Protein content of wild-type mouse liver (rows 1–375 of 3757)

Liver from a one-year-old wild-type female mouse served as the control tissue in a study of Galnt3 knockout mice. GalNAc-T3 is a Golgi enzyme that adds the first GalNAc to serine or threonine in secreted and membrane proteins. Proteins were extracted in urea, digested with trypsin and measured with TMTpro labels.

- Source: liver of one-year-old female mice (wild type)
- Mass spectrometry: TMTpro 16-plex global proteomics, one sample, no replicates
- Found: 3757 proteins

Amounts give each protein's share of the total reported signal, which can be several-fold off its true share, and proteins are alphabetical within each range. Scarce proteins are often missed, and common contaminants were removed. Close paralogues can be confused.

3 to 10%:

| gene | protein name |
| --- | --- |
| Cps1 | Carbamoyl-phosphate synthase [ammonia], mitochondrial |

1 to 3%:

| gene | protein |
| --- | --- |
| Ass1 | Argininosuccinate synthase |

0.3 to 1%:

| gene | protein name |
| --- | --- |
| Acaa2 | 3-ketoacyl-CoA thiolase, mitochondrial |
| Acox1 | Peroxisomal acyl-coenzyme A oxidase 1 |
| Adh1 | Alcohol dehydrogenase 1 |
| Ahcy | Adenosylhomocysteinase |
| Aldh1l1 | Cytosolic 10-formyltetrahydrofolate dehydrogenase |
| Aldh2 | Aldehyde dehydrogenase, mitochondrial |
| Aldob | Fructose-bisphosphate aldolase B |
| Arg1 | Arginase-1 |
| Atp5f1a | ATP synthase F(1) complex subunit alpha, mitochondrial |
| Bhmt | Betaine--homocysteine S-methyltransferase 1 |
| Cat | Catalase |
| Ces1d | Carboxylesterase 1D |
| Eef1a1 | Elongation factor 1-alpha 1 |
| Ephx2 | Bifunctional epoxide hydrolase 2 |
| Etfa | Electron transfer flavoprotein subunit alpha, mitochondrial |
| Fabp1 | Fatty acid-binding protein, liver |
| Fasn | Fatty acid synthase |
| Fbp1 | Fructose-1,6-bisphosphatase 1 |
| Glud1 | Glutamate dehydrogenase 1, mitochondrial |
| Got2 | Aspartate aminotransferase, mitochondrial |
| Gsta3 | Glutathione S-transferase A3 |
| Gstm1 | Glutathione S-transferase Mu 1 |
| Hba | Hemoglobin subunit alpha |
| Hbb-b1 | Hemoglobin subunit beta-1 |
| Hmgcs2 | Hydroxymethylglutaryl-CoA synthase, mitochondrial |
| Hpd | 4-hydroxyphenylpyruvate dioxygenase |
| Hsp90ab1 | Heat shock protein HSP 90-beta |
| Hsp90b1 | Endoplasmin |
| Hspa5 | Endoplasmic reticulum chaperone BiP |
| Hspa8 | Heat shock cognate 71 kDa protein |
| Hspd1 | 60 kDa heat shock protein, mitochondrial |
| Idh1 | Isocitrate dehydrogenase [NADP] cytoplasmic |
| Krt8 | Keratin, type II cytoskeletal 8 |
| Myh9 | Myosin-9 |
| P4hb | Protein disulfide-isomerase |
| Pc | Pyruvate carboxylase, mitochondrial |
| Prdx1 | Peroxiredoxin-1 |
| Pygl | Glycogen phosphorylase, liver form |
| Rgn | Regucalcin |
| Rrbp1 | Ribosome-binding protein 1 |
| Scp2 | Sterol carrier protein 2 |
| Sod1 | Superoxide dismutase [Cu-Zn] |
| Sord | Sorbitol dehydrogenase |
| Uox | Uricase |

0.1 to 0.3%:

| gene | protein |
| --- | --- |
| Aass | Alpha-aminoadipic semialdehyde synthase, mitochondrial |
| Abcd3 | ATP-binding cassette sub-family D member 3 |
| Acaa1a | 3-ketoacyl-CoA thiolase A, peroxisomal |
| Acadl | Long-chain specific acyl-CoA dehydrogenase, mitochondrial |
| Acads | Short-chain specific acyl-CoA dehydrogenase, mitochondrial |
| Acadvl | Very long-chain specific acyl-CoA dehydrogenase, mitochondrial |
| Acat1 | Acetyl-CoA acetyltransferase, mitochondrial |
| Acly | ATP-citrate synthase |
| Aco1 | Cytoplasmic aconitate hydratase |
| Acsf2 | Medium-chain acyl-CoA ligase ACSF2, mitochondrial |
| Acsl1 | Long-chain-fatty-acid--CoA ligase 1 |
| Acsm1 | Acyl-coenzyme A synthetase ACSM1, mitochondrial |
| Actn4 | Alpha-actinin-4 |
| Adh5 | Alcohol dehydrogenase class-3 |
| Adk | Adenosine kinase |
| Ahcyl1 | S-adenosylhomocysteine hydrolase-like protein 1 |
| Aifm1 | Apoptosis-inducing factor 1, mitochondrial |
| Akr1a1 | Aldo-keto reductase family 1 member A1 |
| Akr1c6 | Estradiol 17 beta-dehydrogenase 5 |
| Aldh1a1 | Aldehyde dehydrogenase 1A1 |
| Aldh3a2 | Aldehyde dehydrogenase family 3 member A2 |
| Aldh4a1 | Delta-1-pyrroline-5-carboxylate dehydrogenase, mitochondrial |
| Aldh6a1 | Methylmalonate-semialdehyde/malonate-semialdehyde dehydrogenase [acylating], mitochondrial |
| Aldh7a1 | Alpha-aminoadipic semialdehyde dehydrogenase |
| Aldh8a1 | 2-aminomuconic semialdehyde dehydrogenase |
| Aldh9a1 | 4-trimethylaminobutyraldehyde dehydrogenase |
| Anxa6 | Annexin A6 |
| Asl | Argininosuccinate lyase |
| Atp5f1b | ATP synthase F(1) complex catalytic subunit beta, mitochondrial |
| Atp5f1c | ATP synthase F(1) complex subunit gamma, mitochondrial |
| Atp5po | ATP synthase peripheral stalk subunit OSCP, mitochondrial |
| Bdh1 | D-beta-hydroxybutyrate dehydrogenase, mitochondrial |
| C3 | Complement C3 |
| Ca3 | Carbonic anhydrase 3 |
| Calr | Calreticulin |
| Cbr1 | Carbonyl reductase [NADPH] 1 |
| Ces1 | Liver carboxylesterase 1 |
| Ces1f | Carboxylesterase 1F |
| Ces3a | Carboxylesterase 3A |
| Cpt2 | Carnitine O-palmitoyltransferase 2, mitochondrial |
| Crot | Peroxisomal carnitine O-octanoyltransferase |
| Csad | Cysteine sulfinic acid decarboxylase |
| Cth | Cystathionine gamma-lyase |
| Cyb5a | Cytochrome b5 |
| Cyp2a5 | Cytochrome P450 2A5 |
| Cyp2c29 | Cytochrome P450 2C29 |
| Cyp2c40 | Cytochrome P450 2C40 |
| Cyp2c50 | Cytochrome P450 2C50 |
| Cyp2d26 | Cytochrome P450 2D26 |
| Cyp2e1 | Cytochrome P450 2E1 |
| Dbi | Acyl-CoA-binding protein |
| Ddt | D-dopachrome decarboxylase |
| Decr1 | 2,4-dienoyl-CoA reductase [(3E)-enoyl-CoA-producing], mitochondrial |
| Dmgdh | Dimethylglycine dehydrogenase, mitochondrial |
| Dpys | Dihydropyrimidinase |
| Dync1h1 | Cytoplasmic dynein 1 heavy chain 1 |
| Echs1 | Enoyl-CoA hydratase, mitochondrial |
| Eef2 | Elongation factor 2 |
| Ehhadh | Peroxisomal bifunctional enzyme |
| Eno1 | Alpha-enolase |
| Ephx1 | Epoxide hydrolase 1 |
| Etfb | Electron transfer flavoprotein subunit beta |
| Etfdh | Electron transfer flavoprotein-ubiquinone oxidoreductase, mitochondrial |
| Fah | Fumarylacetoacetase |
| Ftcd | Formimidoyltransferase-cyclodeaminase |
| Gapdh | Glyceraldehyde-3-phosphate dehydrogenase |
| Gclc | Glutamate--cysteine ligase catalytic subunit |
| Glul | Glutamine synthetase |
| Glyat | Glycine N-acyltransferase |
| Gnmt | Glycine N-methyltransferase |
| Gpd1 | Glycerol-3-phosphate dehydrogenase [NAD(+)], cytoplasmic |
| Gpx1 | Glutathione peroxidase 1 |
| Gsta2 | Glutathione S-transferase A2 |
| Gstm2 | Glutathione S-transferase Mu 2 |
| Gstp1 | Glutathione S-transferase P 1 |
| Gstz1 | Maleylacetoacetate isomerase |
| H2bc18 | Histone H2B type 2-B |
| Haao | 3-hydroxyanthranilate 3,4-dioxygenase |
| Hacl1 | 2-hydroxyacyl-CoA lyase 1 |
| Hadh | Hydroxyacyl-coenzyme A dehydrogenase, mitochondrial |
| Hadha | Trifunctional enzyme subunit alpha, mitochondrial |
| Hadhb | Trifunctional enzyme subunit beta, mitochondrial |
| Hal | Histidine ammonia-lyase |
| Hgd | Homogentisate 1,2-dioxygenase |
| Hmgcl | Hydroxymethylglutaryl-CoA lyase, mitochondrial |
| Hnrnpa2b1 | Heterogeneous nuclear ribonucleoproteins A2/B1 |
| Hsd11b1 | 11-beta-hydroxysteroid dehydrogenase 1 |
| Hsd17b4 | Peroxisomal multifunctional enzyme type 2 |
| Hsd17b6 | 17-beta-hydroxysteroid dehydrogenase type 6 |
| Hsp90aa1 | Heat shock protein HSP 90-alpha |
| Hspa9 | Stress-70 protein, mitochondrial |
| Hspe1 | 10 kDa heat shock protein, mitochondrial |
| Inmt | Indolethylamine N-methyltransferase |
| Khk | Ketohexokinase |
| Krt18 | Keratin, type I cytoskeletal 18 |
| Lap3 | Cytosol aminopeptidase |
| Ldha | L-lactate dehydrogenase A chain |
| Maob | Amine oxidase [flavin-containing] B |
| Mat1a | S-adenosylmethionine synthase isoform type-1 |
| Mdh1 | Malate dehydrogenase, cytoplasmic |
| Mdh2 | Malate dehydrogenase, mitochondrial |
| Me1 | NADP-dependent malic enzyme |
| Mtarc2 | Mitochondrial amidoxime reducing component 2 |
| Mthfd1 | C-1-tetrahydrofolate synthase, cytoplasmic |
| Mttp | Microsomal triglyceride transfer protein large subunit |
| Nnt | NAD(P) transhydrogenase, mitochondrial |
| Oat | Ornithine aminotransferase, mitochondrial |
| Otc | Ornithine transcarbamylase, mitochondrial |
| Pah | Phenylalanine-4-hydroxylase |
| Pdia3 | Protein disulfide-isomerase A3 |
| Pdia4 | Protein disulfide-isomerase A4 |
| Pgk1 | Phosphoglycerate kinase 1 |
| Pgm1 | Phosphoglucomutase-1 |
| Pgrmc1 | Membrane-associated progesterone receptor component 1 |
| Phb2 | Prohibitin-2 |
| Pklr | Pyruvate kinase PKLR |
| Plec | Plectin |
| Por | NADPH--cytochrome P450 reductase |
| Ppa1 | Inorganic pyrophosphatase |
| Ppia | Peptidyl-prolyl cis-trans isomerase A |
| Prdx6 | Peroxiredoxin-6 |
| Pzp | Pregnancy zone protein |
| Rdh7 | Retinol dehydrogenase 7 |
| Rida | 2-iminobutanoate/2-iminopropanoate deaminase |
| Sardh | Sarcosine dehydrogenase, mitochondrial |
| Sdhb | Succinate dehydrogenase [ubiquinone] iron-sulfur subunit, mitochondrial |
| Sec14l2 | SEC14-like protein 2 |
| Selenbp1 | Methanethiol oxidase |
| Slc25a13 | Electrogenic aspartate/glutamate antiporter SLC25A13, mitochondrial |
| Slc25a5 | ADP/ATP translocase 2 |
| Slc27a2 | Long-chain fatty acid transport protein 2 |
| Sucla2 | Succinate--CoA ligase [ADP-forming] subunit beta, mitochondrial |
| Suclg2 | Succinate--CoA ligase [GDP-forming] subunit beta, mitochondrial |
| Tf | Serotransferrin |
| Tkfc | Triokinase/FMN cyclase |
| Tkt | Transketolase |
| Tln1 | Talin-1 |
| Tst | Thiosulfate sulfurtransferase |
| Tufm | Elongation factor Tu, mitochondrial |
| Uba1 | Ubiquitin-like modifier-activating enzyme 1 |
| Ugp2 | UTP--glucose-1-phosphate uridylyltransferase |
| Ugt1a2 | UDP-glucuronosyltransferase 1-2 |
| Vcl | Vinculin |
| Vcp | Transitional endoplasmic reticulum ATPase |
| Ywhae | 14-3-3 protein epsilon |

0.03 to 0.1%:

| symbol | name |
| --- | --- |
| Aadac | Arylacetamide deacetylase |
| Abat | 4-aminobutyrate aminotransferase, mitochondrial |
| Abcb11 | Bile salt export pump |
| Acaa1b | 3-ketoacyl-CoA thiolase B, peroxisomal |
| Acad11 | Acyl-CoA dehydrogenase family member 11 |
| Acadm | Medium-chain specific acyl-CoA dehydrogenase, mitochondrial |
| Acat2 | Acetyl-CoA acetyltransferase, cytosolic |
| Acsl5 | Long-chain-fatty-acid--CoA ligase 5 |
| Agxt | Alanine--glyoxylate aminotransferase |
| Ak2 | Adenylate kinase 2, mitochondrial |
| Ak3 | GTP:AMP phosphotransferase AK3, mitochondrial |
| Akr1c13 | Aldo-keto reductase family 1 member C13 |
| Akr1d1 | Aldo-keto reductase family 1 member D1 |
| Akr7a2 | Aflatoxin B1 aldehyde reductase member 2 |
| Amdhd1 | Probable imidazolonepropionase |
| Anxa5 | Annexin A5 |
| Aox3 | Aldehyde oxidase 3 |
| Ap1b1 | AP-1 complex subunit beta-1 |
| Apoa1 | Apolipoprotein A-I |
| Apoe | Apolipoprotein E |
| Atp5pb | ATP synthase peripheral stalk subunit b, mitochondrial |
| Atp5pd | ATP synthase peripheral stalk subunit d, mitochondrial |
| Atp5pf | ATP synthase peripheral stalk subunit F6, mitochondrial |
| Blvrb | Flavin reductase (NADPH) |
| Bphl | Serine hydrolase BPHL |
| Cand1 | Cullin-associated NEDD8-dissociated protein 1 |
| Canx | Calnexin |
| Cct2 | T-complex protein 1 subunit beta |
| Cct3 | T-complex protein 1 subunit gamma |
| Cct4 | T-complex protein 1 subunit delta |
| Cct5 | T-complex protein 1 subunit epsilon |
| Cct6a | T-complex protein 1 subunit zeta |
| Cct7 | T-complex protein 1 subunit eta |
| Cct8 | T-complex protein 1 subunit theta |
| Ces1c | Carboxylesterase 1C |
| Ces2a | Pyrethroid hydrolase Ces2a |
| Comt | Catechol O-methyltransferase |
| Copa | Coatomer subunit alpha |
| Copg1 | Coatomer subunit gamma-1 |
| Cox4i1 | Cytochrome c oxidase subunit 4 isoform 1, mitochondrial |
| Cox5b | Cytochrome c oxidase subunit 5B, mitochondrial |
| Cryz | Quinone oxidoreductase |
| Cs | Citrate synthase, mitochondrial |
| Cyb5r3 | NADH-cytochrome b5 reductase 3 |
| Cycs | Cytochrome c, somatic |
| Cyp1a2 | Cytochrome P450 1A2 |
| Cyp2d10 | Cytochrome P450 2D10 |
| Cyp3a11 | Cytochrome P450 3A11 |
| Dbt | Lipoamide acyltransferase component of branched-chain alpha-keto acid dehydrogenase complex, mitochondrial |
| Ddx3x | ATP-dependent RNA helicase DDX3X |
| Dlat | Dihydrolipoyllysine-residue acetyltransferase component of pyruvate dehydrogenase complex, mitochondrial |
| Dld | Dihydrolipoyl dehydrogenase, mitochondrial |
| Dlst | Dihydrolipoyllysine-residue succinyltransferase component of 2-oxoglutarate dehydrogenase complex, mitochondrial |
| Dpyd | Dihydropyrimidine dehydrogenase [NADP(+)] |
| Dsp | Desmoplakin |
| Ech1 | Delta(3,5)-Delta(2,4)-dienoyl-CoA isomerase, mitochondrial |
| Eci1 | Enoyl-CoA delta isomerase 1, mitochondrial |
| Eci2 | Enoyl-CoA delta isomerase 2 |
| Eef1g | Elongation factor 1-gamma |
| Eif3a | Eukaryotic translation initiation factor 3 subunit A |
| Eif4a1 | Eukaryotic initiation factor 4A-I |
| Eif4g1 | Eukaryotic translation initiation factor 4 gamma 1 |
| Eprs1 | Bifunctional glutamate/proline--tRNA ligase |
| Fdps | Farnesyl pyrophosphate synthase |
| Fga | Fibrinogen alpha chain |
| Fh | Fumarate hydratase, mitochondrial |
| Flnb | Filamin-B |
| Fmo1 | Flavin-containing monooxygenase 1 |
| Fmo5 | Flavin-containing monooxygenase 5 |
| Fn1 | Fibronectin |
| Gatd3 | Glutamine amidotransferase-like class 1 domain-containing protein 3, mitochondrial |
| Gc | Vitamin D-binding protein |
| Gcdh | Glutaryl-CoA dehydrogenase, mitochondrial |
| Gdi2 | Rab GDP dissociation inhibitor beta |
| Gk | Glycerol kinase |
| Glo1 | Lactoylglutathione lyase |
| Got1 | Aspartate aminotransferase, cytoplasmic |
| Gpi | Glucose-6-phosphate isomerase |
| Grpel1 | GrpE protein homolog 1, mitochondrial |
| Gstk1 | Glutathione S-transferase kappa 1 |
| Gsto1 | Glutathione S-transferase omega-1 |
| Gstt1 | Glutathione S-transferase theta-1 |
| Hdlbp | Vigilin |
| Hibch | 3-hydroxyisobutyryl-CoA hydrolase, mitochondrial |
| Hnrnpd | Heterogeneous nuclear ribonucleoprotein D0 |
| Hnrnpk | Heterogeneous nuclear ribonucleoprotein K |
| Hnrnpu | Heterogeneous nuclear ribonucleoprotein U |
| Hspa4 | Heat shock 70 kDa protein 4 |
| Hspg2 | Basement membrane-specific heparan sulfate proteoglycan core protein |
| Hyou1 | Hypoxia up-regulated protein 1 |
| Ighm | Immunoglobulin heavy constant mu |
| Immt | MICOS complex subunit Mic60 |
| Iqgap2 | Ras GTPase-activating-like protein IQGAP2 |
| Isoc2a | Isochorismatase domain-containing protein 2A |
| Ivd | Isovaleryl-CoA dehydrogenase, mitochondrial |
| Kmo | Kynurenine 3-monooxygenase |
| Kyat3 | Kynurenine--oxoglutarate transaminase 3 |
| Letm1 | Mitochondrial proton/calcium exchanger protein |
| Lmna | Prelamin-A/C |
| Lonp1 | Lon protease homolog, mitochondrial |
| Lrpprc | Leucine-rich PPR motif-containing protein, mitochondrial |
| Lrrc59 | Leucine-rich repeat-containing protein 59 |
| Mccc2 | Methylcrotonoyl-CoA carboxylase beta chain, mitochondrial |
| Mgst1 | Microsomal glutathione S-transferase 1 |
| Mmut | Methylmalonyl-CoA mutase, mitochondrial |
| Mpc2 | Mitochondrial pyruvate carrier 2 |
| Mug1 | Murinoglobulin-1 |
| Ncl | Nucleolin |
| Ndufa10 | NADH dehydrogenase [ubiquinone] 1 alpha subcomplex subunit 10, mitochondrial |
| Ndufs1 | NADH-ubiquinone oxidoreductase 75 kDa subunit, mitochondrial |
| Nit2 | Omega-amidase NIT2 |
| Nme1 | Nucleoside diphosphate kinase A |
| Ogdh | 2-oxoglutarate dehydrogenase complex component E1 |
| Opa1 | Dynamin-like GTPase OPA1, mitochondrial |
| Pabpc1 | Polyadenylate-binding protein 1 |
| Park7 | Parkinson disease protein 7 homolog |
| Pbld2 | Phenazine biosynthesis-like domain-containing protein 2 |
| Pcca | Propionyl-CoA carboxylase alpha chain, mitochondrial |
| Pccb | Propionyl-CoA carboxylase beta chain, mitochondrial |
| Pck1 | Phosphoenolpyruvate carboxykinase, cytosolic [GTP] |
| Pdhb | Pyruvate dehydrogenase E1 component subunit beta, mitochondrial |
| Pdia6 | Protein disulfide-isomerase A6 |
| Pfn1 | Profilin-1 |
| Pgam1 | Phosphoglycerate mutase 1 |
| Phb1 | Prohibitin 1 |
| Pls3 | Plastin-3 |
| Pon1 | Serum paraoxonase/arylesterase 1 |
| Ppib | Peptidyl-prolyl cis-trans isomerase B |
| Prdx2 | Peroxiredoxin-2 |
| Prdx5 | Peroxiredoxin-5, mitochondrial |
| Psap | Prosaposin |
| Psma3 | Proteasome subunit alpha type-3 |
| Psma4 | Proteasome subunit alpha type-4 |
| Psme1 | Proteasome activator complex subunit 1 |
| Ptms | Parathymosin |
| Qdpr | Dihydropteridine reductase |
| Rab1a | Ras-related protein Rab-1A |
| Rack1 | Small ribosomal subunit protein RACK1 |
| Rdx | Radixin |
| Rnh1 | Ribonuclease inhibitor |
| Rpl3 | Large ribosomal subunit protein uL3 |
| Rpl9 | Large ribosomal subunit protein uL6 |
| Rplp0 | Large ribosomal subunit protein uL10 |
| Rpn1 | Dolichyl-diphosphooligosaccharide--protein glycosyltransferase subunit 1 |
| Rpn2 | Dolichyl-diphosphooligosaccharide--protein glycosyltransferase subunit 2 |
| Rps13 | Small ribosomal subunit protein uS15 |
| Rps16 | Small ribosomal subunit protein uS9 |
| Rps19 | Small ribosomal subunit protein eS19 |
| Rps2 | Small ribosomal subunit protein uS5 |
| Rps3 | Small ribosomal subunit protein uS3 |
| Rps4x | Small ribosomal subunit protein eS4 |
| Rps7 | Small ribosomal subunit protein eS7 |
| Rps9 | Small ribosomal subunit protein uS4 |
| Sar1b | Small COPII coat GTPase SAR1B |
| Sdha | Succinate dehydrogenase [ubiquinone] flavoprotein subunit, mitochondrial |
| Sds | L-serine dehydratase/L-threonine deaminase |
| Serbp1 | SERPINE1 mRNA-binding protein 1 |
| Serpinc1 | Antithrombin-III |
| Shmt1 | Serine hydroxymethyltransferase, cytosolic |
| Shmt2 | Serine hydroxymethyltransferase, mitochondrial |
| Slc25a1 | Tricarboxylate transport protein, mitochondrial |
| Slc25a12 | Electrogenic aspartate/glutamate antiporter SLC25A12, mitochondrial |
| Slc27a5 | Long-chain fatty acid transport protein 5 |
| Snd1 | Staphylococcal nuclease domain-containing protein 1 |
| Sod2 | Superoxide dismutase [Mn], mitochondrial |
| Spta1 | Spectrin alpha chain, erythrocytic 1 |
| Sptb | Spectrin beta chain, erythrocytic |
| Stip1 | Stress-induced-phosphoprotein 1 |
| Suclg1 | Succinate--CoA ligase [ADP/GDP-forming] subunit alpha, mitochondrial |
| Tcp1 | T-complex protein 1 subunit alpha |
| Tgm2 | Protein-glutamine gamma-glutamyltransferase 2 |
| Tpi1 | Triosephosphate isomerase |
| Ttc36 | Tetratricopeptide repeat protein 36 |
| Txn | Thioredoxin |
| Ugdh | UDP-glucose 6-dehydrogenase |
| Ugt1a1 | UDP-glucuronosyltransferase 1A1 |
| Ugt2a3 | UDP-glucuronosyltransferase 2A3 |
| Ugt2b17 | UDP-glucuronosyltransferase 2B17 |
| Uqcrc1 | Cytochrome b-c1 complex subunit 1, mitochondrial |
| Uqcrc2 | Cytochrome b-c1 complex subunit 2, mitochondrial |
| Uroc1 | Urocanate hydratase |
| Vdac1 | Non-selective voltage-gated ion channel VDAC1 |
| Vwa8 | von Willebrand factor A domain-containing protein 8 |
| Xdh | Xanthine dehydrogenase/oxidase |

The urea cycle enzyme Cps1 is far ahead of everything else, with Ass1, Arg1 and Otc also present, alongside liver enzymes of ketogenesis (Hmgcs2), methionine metabolism (Bhmt, Ahcy) and peroxisomal oxidation (Acox1, catalase, uricase).